Title: AGPAT2 1-acyl-sn-glycerol-3-phosphate acyltransferase beta, Homo sapiens

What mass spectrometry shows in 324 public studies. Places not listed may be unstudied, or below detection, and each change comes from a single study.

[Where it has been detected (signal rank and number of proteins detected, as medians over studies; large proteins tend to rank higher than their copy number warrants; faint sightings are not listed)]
intestinal organoid monolayers (Homo sapiens with microbial community)	no. 270 of 6300 (1 study)
thoracic aorta	no. 320 of 6800 (1 study)
Merkel cell carcinoma xenograft tumor (Homo sapiens with Mus musculus)	no. 660 of 11000 (1 study)
adipocytes	no. 570 of 3700 (2 studies, 260 to 890)
subcutaneous adipose tissue	no. 650 of 3900 (3 studies, 440 to 1000)
jejunal enterocytes	no. 940 of 6200 (1 study)
jejunal mucosa	no. 1200 of 6400 (1 study)
MKN45 cells	no. 770 of 2400 (1 study)
visceral adipose tissue	no. 780 of 2400 (2 studies, 680 to 890)
exocrine pancreas	no. 1200 of 5800 (2 studies, 1100 to 1300)
intestinal epithelial cell monolayers	no. 1400 of 5500 (1 study)
OV231 cells	no. 1600 of 7200 (1 study)
NCI-H660 cells	no. 1800 of 9500 (1 study)
SK-N-BE(2) cells	no. 1600 of 7600 (1 study)
Huh7 cells (Homo sapiens with SARS coronavirus)	no. 1600 of 6500 (1 study)
jejunal enteroids	no. 1600 of 6700 (1 study)
primary hepatocytes	no. 1500 of 4900 (3 studies, 1100 to 2000)
NUGC-4 cells	no. 1100 of 2300 (1 study)
liver spheroids	no. 1700 of 5900 (1 study)
PC-3 cells	no. 2000 of 7600 (3 studies, 1700 to 2600)
cultured adipocytes	no. 1800 of 6000 (1 study)
PEO1 cells	no. 1900 of 6300 (1 study)
induced hepatocytes	no. 1900 of 5900 (1 study)
breast	no. 1800 of 5000 (2 studies, 1600 to 2000)
skin	no. 1900 of 5200 (3 studies, 460 to 2200)
Flp-In T-REx 293 cells	no. 2400 of 8300 (1 study)
pancreatic islets	no. 2000 of 5800 (2 studies)
hepatocytes	no. 1600 of 3800 (6 studies, 1300 to 1700)
liver	no. 1900 of 4800 (17 studies, middle half 1600 to 2100)
HFE145 cells	no. 1400 of 2400 (1 study)
Calu-3 cells	no. 2500 of 7400 (2 studies)
DU145 cells	no. 2300 of 6200 (2 studies, 2100 to 2400)
enteroids	no. 2300 of 6300 (1 study)
liver metastasis	no. 2500 of 7000 (1 study)
sperm	no. 2400 of 6800 (2 studies, 1700 to 3200)
Huh7 cells (Homo sapiens with MERS coronavirus)	no. 2500 of 6900 (1 study)
H460 cells	no. 2500 of 6500 (1 study)
Huh7 cells (Homo sapiens with Severe acute respiratory syndrome coronavirus 2)	no. 2600 of 7600 (1 study)
renal proximal tubular epithelial cells (Homo sapiens with BK polyomavirus)	no. 2500 of 6400 (1 study)
renal proximal tubular epithelial cells	no. 2500 of 6400 (1 study)
Calu-3 cells (Homo sapiens with Severe acute respiratory syndrome coronavirus 2)	no. 2700 of 7400 (3 studies, 2600 to 4900)
liver endothelial cells	no. 2800 of 8400 (1 study)
blood neutrophils	no. 1800 of 3500 (8 studies, middle half 1400 to 2200)
SW480 cells	no. 2900 of 8500 (3 studies, 1700 to 3200)
trophectoderm-like cells	no. 2900 of 8600 (1 study)
pancreatic cancer cells	no. 2700 of 7000 (2 studies, 1600 to 3800)
interventricular septum	no. 2400 of 5400 (1 study)
colon goblet cells	no. 2700 of 6800 (1 study)
PSN1 cells	no. 3100 of 8900 (1 study)
myocardium	no. 2600 of 6000 (1 study)
Huh1 cells	no. 2500 of 5900 (2 studies, 1900 to 3200)
Huh7 cells	no. 2800 of 7400 (9 studies, middle half 2600 to 4200)
Caco-2 cells (Homo sapiens with Severe acute respiratory syndrome coronavirus 2)	no. 2900 of 7400 (1 study)
transplanted colon organoids	no. 2700 of 6700 (1 study)
THP-1 cells	no. 2500 of 5500 (10 studies, middle half 2300 to 3200)
HPAF-II cells	no. 2400 of 4900 (1 study)
skull bone marrow	no. 2200 of 4300 (1 study)
Capan-2 cells	no. 2400 of 4900 (1 study)
colorectal tumor	no. 3400 of 10000 (1 study)
A549 cells (Homo sapiens with Influenza A virus)	no. 3200 of 8800 (2 studies, 2500 to 4000)
blood outgrowth endothelial cells	no. 3200 of 8300 (1 study)
MFM223 and MDA-MB-231 cells	no. 2900 of 6900 (1 study)
A549 cells	no. 3200 of 8000 (8 studies, middle half 2900 to 3800)
heart	no. 2300 of 4300 (2 studies, 2000 to 2700)
skin fibroblasts	no. 3100 of 7300 (2 studies, 1900 to 4300)
SW1463 cells	no. 3300 of 8600 (1 study)
AGS cells	no. 2600 of 5300 (3 studies, 2200 to 3300)
hepatocyte spheroids	no. 2100 of 3400 (2 studies, 1700 to 2500)
pancreatic tumor	no. 3200 of 7600 (1 study)
colon organoids	no. 3200 of 7500 (1 study)
monocyte-derived macrophages	no. 2900 of 6300 (2 studies, 2000 to 3900)
HEK293 Flp-In cells	no. 3400 of 8400 (1 study)
anterior lens capsule	no. 2700 of 5500 (1 study)
aortic endothelial cells	no. 3400 of 8600 (1 study)
lung endothelial cells	no. 3400 of 8500 (1 study)
MKL-1 cells (Homo sapiens with Merkel cell polyomavirus)	no. 2300 of 3900 (1 study)
Caco-2 cells	no. 3000 of 6300 (2 studies, 2800 to 3200)
QBI-293 cells	no. 3100 of 7000 (1 study)
kidney endothelial cells	no. 3500 of 8500 (1 study)
THP-1 macrophages	no. 2800 of 5500 (3 studies, 1500 to 3300)
MDA-MB-231 cells	no. 3700 of 9300 (3 studies, 3100 to 3800)
H441 cells	no. 3400 of 7700 (2 studies, 3100 to 3800)
A431 cells	no. 3000 of 6200 (2 studies, 2500 to 3600)
brain endothelial cells	no. 3600 of 8500 (1 study)
Hep3B2.1-7 cells	no. 3200 of 6600 (1 study)
293T cells	no. 3400 of 7600 (1 study)
293T cells (Homo sapiens with Severe acute respiratory syndrome coronavirus 2)	no. 3500 of 7600 (1 study)
N/TERT-1 keratinocytes	no. 3300 of 6900 (1 study)
MV4-11 cells	no. 3400 of 7000 (4 studies, 1400 to 4200)
LS1034 cells	no. 3600 of 7900 (1 study)
AML cells	no. 3200 of 6300 (2 studies, 2700 to 3700)
endothelial colony forming cells	no. 3700 of 8300 (1 study)
cardiac endothelial cells	no. 3700 of 8400 (1 study)
HAP1 cells	no. 3400 of 7100 (6 studies, 2500 to 5900)
HT-29 cells	no. 3700 of 8300 (4 studies, 1300 to 4300)
ovarian tumor	no. 3900 of 8900 (1 study)
OVCAR-3 cells	no. 3800 of 8700 (2 studies, 1700 to 5900)
lung tumor	no. 3400 of 6800 (2 studies, 2000 to 4800)
SW620 cells	no. 3400 of 6800 (2 studies, 2800 to 4000)
patient-derived tumoroids	no. 3400 of 6600 (1 study)
intermediate monocytes	no. 2700 of 4100 (1 study)
neutrophils	no. 3000 of 5000 (1 study)
A673 cells	no. 3300 of 6300 (1 study)
pelvis	no. 3100 of 5400 (1 study)
placenta barrier model	no. 3500 of 7000 (1 study)
proximal tubular epithelial cells	no. 3400 of 6400 (1 study)
OV81.2 cells	no. 3600 of 7200 (1 study)
metastatic pancreatic ductal adenocarcinoma tumor	no. 3600 of 7000 (1 study)
NCI-H1568 cells	no. 3600 of 7200 (1 study)
peripheral blood leukocytes	no. 2700 of 4100 (1 study)
leukemic stem/progenitor cells	no. 3800 of 7800 (1 study)
HUVEC	no. 4000 of 8500 (3 studies, 3500 to 6500)
KM12 cells	no. 3200 of 5500 (2 studies, 2700 to 3700)
RKO cells	no. 3700 of 7300 (3 studies, 3600 to 4300)
MCF-7 cells	no. 3700 of 7600 (8 studies, middle half 2400 to 4700)
IMR-90 cells	no. 3700 of 7500 (1 study)
SH-SY5Y cells	no. 4000 of 8400 (3 studies, 3000 to 5300)
hepatic stellate cells	no. 3500 of 6400 (1 study)
lung	no. 4100 of 8800 (3 studies, 2700 to 4800)
left ventricle	no. 3600 of 6700 (2 studies, 2900 to 4200)
AsPC-1 cells	no. 3600 of 6700 (1 study)
MIA PaCa-2 cells	no. 3500 of 6400 (4 studies, 2600 to 4100)
prostate cancer cells	no. 4000 of 8400 (2 studies, 3600 to 4400)
fibroblasts	no. 3800 of 7600 (1 study)
MEG-01 cells	no. 3800 of 7400 (1 study)
gastric cancer cell lines	no. 3900 of 7500 (1 study)
iPSC-derived endothelial cells	no. 3700 of 6700 (1 study)
pancreas	no. 3600 of 6400 (2 studies, 3200 to 4100)
K562 cells	no. 4000 of 7700 (3 studies, 3400 to 4300)
bile duct	no. 3100 of 4600 (1 study)
iPSC-derived cardiomyocytes	no. 4800 of 11000 (1 study)
granulosa cells	no. 3500 of 5700 (1 study)
peripheral blood leukemia cells	no. 3400 of 5600 (2 studies, 3200 to 3700)
HCT116 cells	no. 3800 of 6900 (12 studies, middle half 3100 to 4600)
pelvis bone marrow	no. 3400 of 5500 (1 study)
SNU-423 cells	no. 3800 of 6600 (1 study)
Ishikawa cells	no. 3800 of 6800 (1 study)
iPSC-derived macrophages	no. 3400 of 5300 (1 study)
iPSC-derived astrocytes	no. 3900 of 6900 (3 studies, 3500 to 4200)
DLD-1 cells	no. 4500 of 9300 (2 studies, 4400 to 4600)
peripheral blood AML blasts	no. 3500 of 5500 (1 study)
HEK293 cells	no. 4100 of 7600 (16 studies, middle half 3000 to 4500)
2-cell embryo	no. 3700 of 6100 (1 study)
MCF10A cells	no. 4100 of 7300 (4 studies, 2100 to 5600)
colorectal cancer organoids	no. 3800 of 6300 (2 studies, 3500 to 4100)
GP2d cells	no. 3800 of 6200 (1 study)
H1299 cells	no. 4200 of 7500 (2 studies, 3900 to 4500)
Panc-1 cells	no. 3700 of 5900 (2 studies, 3600 to 3900)
mobilized peripheral blood CD34+ cells	no. 4400 of 8300 (1 study)
hESC-derived organoids	no. 4200 of 7200 (1 study)
pericytes	no. 4000 of 6500 (1 study)
MM6 cells	no. 3800 of 5900 (1 study)
T-REx-293 cells	no. 4700 of 8900 (1 study)
SKOV3-IP1 cells	no. 3900 of 6300 (1 study)
vertebra bone marrow	no. 3700 of 5400 (1 study)
U2OS cells	no. 4500 of 8100 (4 studies, 4300 to 6000)
vertebra	no. 3800 of 5700 (1 study)
HaCaT cells	no. 4600 of 8400 (3 studies, 1100 to 5000)
HEK293T cells	no. 4300 of 7400 (9 studies, middle half 3800 to 4500)
exocrine pancreas parenchyma	no. 3900 of 5900 (1 study)
LPS141 cells	no. 4100 of 6600 (1 study)
pancreatic stroma	no. 3700 of 5300 (1 study)
HCT-15 cells	no. 3800 of 5400 (1 study)
SK-MEL-2 cells	no. 4100 of 6600 (1 study)
LNCaP cells	no. 4800 of 8800 (1 study)
SKM-1 cells	no. 4000 of 6000 (1 study)
organotypic epidermis	no. 4300 of 6700 (1 study)
induced pluripotent stem cells	no. 4600 of 7800 (4 studies, 3100 to 5800)
CD4+ T cells	no. 4600 of 7700 (1 study)
DAOY cells	no. 4400 of 7000 (1 study)
peripheral blood mononuclear cells	no. 4300 of 6600 (1 study)
EGI-1 cells	no. 4000 of 5800 (1 study)
HepG2 cells	no. 4800 of 8100 (2 studies, 3900 to 5700)
Jurkat cells	no. 4600 of 7500 (1 study)
BE(2)-C cells	no. 4600 of 7400 (1 study)
MDA-MB-468 cells	no. 5600 of 11000 (1 study)
glioma stem cells	no. 4500 of 7000 (1 study)
articular chondrocytes	no. 4600 of 7200 (1 study)
pericytes (Homo sapiens with Severe acute respiratory syndrome coronavirus 2)	no. 4400 of 6500 (1 study)
pericytes (Homo sapiens with Human immunodeficiency virus 1 with Severe acute respiratory syndrome coronavirus 2)	no. 4400 of 6500 (1 study)
cultured cancer cells	no. 5000 of 8300 (1 study)
kidney cortex	no. 4300 of 6200 (1 study)
microglia	no. 4700 of 7200 (1 study)
skin tumor	no. 4500 of 6500 (1 study)
breast tumor	no. 4600 of 6700 (1 study)
iPSC-derived microglia	no. 4600 of 6700 (2 studies, 4500 to 4800)
melanoma cells	no. 4900 of 7400 (1 study)
embryonic stem cells	no. 4900 of 7200 (1 study)
induced neurons	no. 5000 of 7600 (1 study)
SNU-C5 cells	no. 5200 of 8000 (1 study)
SNU-C5 cells (Homo sapiens with Escherichia coli)	no. 5600 of 9100 (1 study)
BT-549 cells	no. 5100 of 7500 (1 study)
EBC-1 cells	no. 4900 of 7100 (1 study)
SK-MEL-28 cells	no. 6100 of 11000 (1 study)
MD55A3 cells	no. 5300 of 7700 (1 study)
valve interstitial cells	no. 5200 of 7600 (1 study)
head and neck squamous cell carcinoma tumor	no. 6100 of 9200 (1 study)
KCNR cells	no. 6100 of 8700 (1 study)
1321N1 cells	no. 6800 of 11000 (1 study)
LS180 cells	no. 7000 of 11000 (1 study)

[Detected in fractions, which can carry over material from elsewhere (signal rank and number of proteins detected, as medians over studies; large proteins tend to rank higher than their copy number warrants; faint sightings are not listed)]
adipocytes, extracellular vesicles	no. 150 of 920 (1 study)
Caco-2 cells, membranes	no. 380 of 2600 (1 study)
lung, extracellular vesicles	no. 360 of 1800 (1 study)
adipocytes, mitochondria	no. 400 of 2000 (1 study)
T128 cells, cell surface	no. 470 of 2800 (1 study)
HEK293 cells, mitochondria	no. 980 of 7000 (2 studies, 380 to 1600)
A549 cells, early endosomes (Homo sapiens with Influenza A virus)	no. 1200 of 7400 (1 study)
A549 cells, late endosomes (Homo sapiens with Influenza A virus)	no. 1200 of 7200 (1 study)
HEK293T cells, REEP5-positive ER membrane vesicles	no. 960 of 3700 (1 study)

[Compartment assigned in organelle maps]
endoplasmic reticulum	Flp-In 293 cells, U2OS cells, liver, HEK293 cells, SGBS adipocytes, THP-1 cells, CFBE41o- cells

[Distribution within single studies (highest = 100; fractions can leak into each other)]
thyroid cancer cells 100, liver cancer cell lines 89, pleura cancer cell lines 84, upper aerodigestive tract cancer cell lines 82, down to autonomic ganglia cancer cell lines 4
hepatocytes 100, hepatic stellate cells 10, Kupffer cells 6, liver sinusoidal endothelial cells 1
Kasumi-10 cells 100, SEM cells 85, COG-LL-394h cells 82, NALL-1 cells 79, down to HPB-ALL cells 26
Caco-2 cells membranes 100, PNT2 cells membranes 16
adipocytes 100, white adipose tissue 66, stromal vascular fraction 38
HuH-1 cells 100, Huh7 cells 59, Hep3B cells 54, SNU-182 cells 34, down to HepG2 cells 4
HuH-1 cells 100, Huh7 cells 58, Hep3B cells 54, SNU-182 cells 33, down to HepG2 cells 4
NOMO-1 cells 100, K562 cells 29, MOLM-16 cells 19
fractions of HEK293T cells: REEP5-positive ER membrane vesicles 100, microsomes 17, whole 13
fractions of HEK293T cells: SEC61b-positive ER membrane vesicles 100, microsomes 16, whole 8
fractions of MDA-MB-231 cells: motile vesicles 100, large extracellular vesicles 70, blebbisomes 58, small extracellular vesicles 6

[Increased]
human ASC/TERT1 adipose-derived mesenchymal stem cells carrying an empty vector | osteogenic induction for 14 days vs growth medium (day 0), mock control cells | 2.5x (n=3)
human bone marrow-derived mesenchymal stromal cells expanded in culture | adipogenic differentiation (14 days) vs undifferentiated | 3.2x (n=5)
differentiated epithelial cells of human colon organoids grown in vitro vs stem cells of human colon organoids grown in vitro | differentiated cells vs stem cells | 2.2x (n=3)
colorectal cancer patient-derived organoid cells expanded in culture | interferon gamma (600 ng/ml, 48 h) vs DMSO vehicle control | 1.7x (n=3)
cultured human cells (FamC set) | Torin plus ATR inhibitor vs Torin alone | 1.3x (n=4)
adipocytes differentiated in culture from stromal vascular fraction cells of human subcutaneous adipose tissue | rosiglitazone vs solvent control | 15x (n=7)
human HEK293 cells | MRPS27 knockout vs wild type | 1.7x (n=4)
human HEK293 wild-type cells | hypoxia (1% O2, 1 week) vs normoxia (21% O2) | 1.9x (n=3)
human HEK293T cells | ATP5PD knockout vs wild type | 1.6x (n=3)
human HMC3 microglial cells | narciclasine (24 h) vs DMSO | 1.8x (n=3)
induced hepatocytes differentiated from human iPSCs in culture vs human induced pluripotent stem cells | induced hepatocytes vs iPSCs, both control | 5.6x (n=5)
H9 human embryonic stem cells differentiating into induced neurons by NGN2 induction | day 1 vs day 0 of neuronal differentiation | 1.5x (n=2)
H9 human embryonic stem cells differentiating into induced neurons by NGN2 induction | day 2 vs day 0 of neuronal differentiation | 1.9x (n=2)
H9 human embryonic stem cells differentiating into induced neurons by NGN2 induction | day 4 vs day 0 of neuronal differentiation | 1.4x (n=2)
H9 human embryonic stem cells differentiating into induced neurons by NGN2 induction | day 6 vs day 0 of neuronal differentiation | 1.5x (n=2); this study has 3 more such comparisons
human iPSC-derived cells carrying doxycycline-inducible NGN2, cultured feeder-free | day 7 of neuronal induction vs undifferentiated iPSCs | 2x (n=3)
human iPSC-derived cells carrying doxycycline-inducible NGN2, cultured feeder-free | day 14 of neuronal induction vs undifferentiated iPSCs | 1.8x (n=3)
human induced pluripotent stem cells differentiated into keratinocytes in culture | day 17 of differentiation vs day 0 | 2.2x (n=5)
human KOLF2.1J iPSCs differentiated into neurons in culture | day 7 of neuronal differentiation vs undifferentiated iPSCs | 1.9x (n=5)
human Ff-I01 iPSCs differentiated into hepatocyte-like cells in 2D culture | day 4 of differentiation vs day 0 iPSCs | 2.4x (n=2)
human Ff-I01 iPSCs differentiated into hepatocyte-like cells in 2D culture | day 7 of differentiation vs day 0 iPSCs | 2.4x (n=3)
human Ff-I01 iPSCs differentiated into hepatocyte-like cells in 2D culture | day 9 of differentiation vs day 0 iPSCs | 1.8x (n=3)
human Ff-I01 iPSCs differentiated into hepatocyte-like cells in 2D culture | day 11 of differentiation vs day 0 iPSCs | 2.5x (n=3); this study has 3 more such comparisons
human jejunal enteroids derived from adult stem cells | apical-out suspension culture vs Matrigel culture, both in differentiation medium for 6 days | 1.7x (n=4)
human LNCaP cells | compound T (48 h) vs DMSO | 1.6x (n=3)
human LUHMES cells differentiated towards neurons in culture | day 15 of differentiation vs day 0, wild type | 2x (n=3)
human MCF7 breast cancer cells | long-term estrogen-deprived (LTED) vs parental, both serum-starved and unstimulated | 1.7x (n=3)
human MCF7 breast cancer cells | long-term estrogen-deprived (LTED) cells in their own estrogen-free medium vs parental cells in normal medium | 1.5x (n=3)
human MIA PaCa-2 pancreatic cancer cells | hydroxychloroquine vs water control | quantified only in HCQ (n=3)
human OCI-Ly8 diffuse large B cell lymphoma cells | EZH2 inhibitor vs DMSO | 1.7x (n=4)
human OCI-Ly8 diffuse large B cell lymphoma cells | DOT1L inhibitor plus EZH2 inhibitor vs DMSO | 1.6x (n=4)
human PANC-1 pancreatic cancer cells | RMC-7977 (168 h) vs DMSO | 1.6x (n=3)
laser-microdissected cells from formalin-fixed prostate tissue of a patient with signet ring cell carcinoma | signet ring carcinoma cells vs non-cancerous epithelial cells | 5.1x (n=3)
in vitro differentiated human SGBS adipocytes | rosiglitazone vs DMSO (8 days) | 1.6x (n=3)
human SW1222 colorectal cancer cells | hypoxia vs normoxia, both at pH 6.4 | 2.3x (n=3)
human SW1222 colorectal cancer cells | acidic pH 6.4 vs pH 7.4, both in hypoxia | 1.7x (n=3)
human U937 promonocytic cells | DON plus prostratin vs untreated | 1.3x (n=3)
human WaGa Merkel cell carcinoma cells | TA shRNA knockdown vs wild type (10 days) | 1.6x (n=3)

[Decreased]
human 22Rv1 prostate cancer cells vs human RWPE-1 benign prostate epithelial cells | 22Rv1 prostate cancer cells vs benign RWPE-1 cells, both in MEM | 2.4x (n=3)
surgically resected breast tissue from patients with triple-negative breast cancer | triple-negative breast tumor vs matched adjacent non-tumor tissue | 2.5x (n=9)
immature hepatocytes (day 16 of differentiation) derived from human embryonic stem cells | HNF4A DNA-binding domain deletion vs wild type, at day 16 | 2.9x (n=4)
human HT-29 colorectal adenocarcinoma cells | 25 µM mitragynine (24 h) vs DMSO vehicle | 1.9x (n=5)
human induced pluripotent stem cells differentiated into keratinocytes in culture | passage 0 vs day 17 of differentiation | 1.5x (n=5)
human KOLF2.1J iPSCs differentiated into neurons in culture | day 21 of neuronal differentiation vs undifferentiated iPSCs | 2x (n=5)
liver tissue from patients with hepatocellular carcinoma | hepatocellular carcinoma tumor vs adjacent non-tumor tissue | 4.3x (n=124)
formalin-fixed paraffin-embedded liver tissue from patients with hepatocellular carcinoma | lymphocyte-rich hepatocellular carcinoma vs adjacent normal tissue | 2.3x (n=13)
human LNCaP prostate cancer cells vs human RWPE-1 benign prostate epithelial cells | LNCaP prostate cancer cells vs benign RWPE-1 cells, both in MEM | 3x (n=3)
membrane proteins from human lung adenocarcinoma cell lines | CL1-5 cell line vs CL1-0 cell line | 2.4x (n=3)
early-stage non-small cell lung cancer tumours | squamous cell carcinoma vs adenocarcinoma | 1.4x (n=32)
early-stage non-small cell lung cancer tumours | large cell neuroendocrine carcinoma vs adenocarcinoma | 1.3x (n=10)
human PaTu-8902 pancreatic cancer cells | 5 uM brequinar (7 days) vs DMSO | 1.3x (n=3)
human SH-SY5Y neuroblastoma cells | differentiation for 10 days vs undifferentiated, wild type | 1.6x (n=3)
human SKOV3-IP1 ovarian cancer cells | 500 nM decitabine vs untreated | 2x (n=3)
human U251 glioblastoma cells under continuous temozolomide treatment | temozolomide for 6 days vs untreated | 2x (n=5)
human U251 glioblastoma cells under continuous temozolomide treatment | temozolomide for 10 days vs untreated | 1.5x (n=5)

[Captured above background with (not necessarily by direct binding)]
anti-FLAG pull-downs from human AC16 cardiomyocytes | FLAG-PLIN5 pull-down vs FLAG-β-Gal pull-down | quantified only in PLIN5 wt IP (n=3)
anti-FLAG pull-downs from human AC16 cardiomyocytes | FLAG-PLIN5(Δ461-463) pull-down vs FLAG-β-Gal pull-down | quantified only in PLIN5 Δ461-463 IP (n=3)
anti-FLAG pull-downs from human HaCaT keratinocytes expressing FLAG-tagged dengue virus envelope protein | wild-type envelope pull-down vs control pull-down | 5.6x (n=3)
anti-FLAG pull-downs from human HaCaT keratinocytes expressing FLAG-tagged dengue virus envelope protein | E273T envelope pull-down vs control pull-down | 8.5x (n=3)
Strep-Tactin pull-downs from human HEK293 cells with doxycycline-induced tagged protein expression | SLC12A6 pull-down vs GFP-SH control pull-down | quantified only in SLC12A6 bait (n=2)
Strep-Tactin pull-downs from human HEK293 Jump-In cells expressing Strep-HA tagged bait | SLC6A8 wild-type pull-down vs GFP alone | quantified only in SLC6A8 WT (n=2)
streptavidin pull-downs from ER membrane fractions of human HEK293T cells treated with oleic acid | TurboID-TMEM120A vs TurboID-NES | 4.5x (n=3)
anti-FLAG pull-downs from human Huh7 cells expressing FLAG-tagged dengue virus envelope protein | wild-type envelope pull-down vs control pull-down | 12x (n=3)
anti-FLAG pull-downs from human Huh7 cells expressing FLAG-tagged dengue virus envelope protein | E273T envelope pull-down vs control pull-down | 13x (n=3)
anti-FLAG pull-downs from human MDA-MB-231 cells | Flag-UBL3 pull-down vs Flag empty vector | 6.7x (n=3)
anti-FLAG pull-downs from human MDA-MB-231 cells | Flag-UBL3 pull-down vs Flag-UBL3 C113/114A mutant pull-down | 5.6x (n=3)

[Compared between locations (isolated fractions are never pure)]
Homo sapiens | primary adipocytes vs stromal vascular fraction | 2.6x higher (n=7)
Homo sapiens | HCT116 vs HCT15 cells, both with BSA vehicle | 1.8x higher (n=6)
Homo sapiens | hepatic stellate cells vs hepatocytes | 9.2x lower (n=3)
Homo sapiens | liver sinusoidal endothelial cells vs hepatocytes | 170x lower (n=3)
extracellular vesicles from human MDA-MB-231 breast cancer cells | MoVes vs small EVs | 16x higher (n=3)
Homo sapiens | islets vs exocrine tissue, non-pregnant | 1.7x lower (n=6)
Homo sapiens | RKO cells vs iPSCs | 6.2x higher (n=3)
Homo sapiens | whole adipose tissue vs stromal vascular fraction | 1.7x higher (n=7)